PC 22:6

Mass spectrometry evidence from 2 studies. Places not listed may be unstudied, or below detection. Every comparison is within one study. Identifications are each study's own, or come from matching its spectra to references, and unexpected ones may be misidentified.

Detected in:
* cultured cells (Trypanosoma brucei brucei) | 2 studies

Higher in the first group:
* MMV688279 (0.5 µM, 5 h) vs DMSO — cultured bloodstream-form Trypanosoma brucei brucei strain 427 cells — 1.7x (n=4)
* MMV688776 (0.5 µM, 5 h) vs DMSO — cultured bloodstream-form Trypanosoma brucei brucei strain 427 cells — 8x (n=3)
* MMV688796 (0.5 µM, 5 h) vs DMSO — cultured bloodstream-form Trypanosoma brucei brucei strain 427 cells — 13x (n=3)
* MMV688797 (0.5 µM, 5 h) vs DMSO — cultured bloodstream-form Trypanosoma brucei brucei strain 427 cells — 5.4x (n=4)
* MMV688958 (0.5 µM, 5 h) vs DMSO — cultured bloodstream-form Trypanosoma brucei brucei strain 427 cells — 9.1x (n=4)
* MIPS15 (1 µM, 5 h) vs DMSO — cultured bloodstream-form Trypanosoma brucei brucei strain 427 cells — 2x (n=4)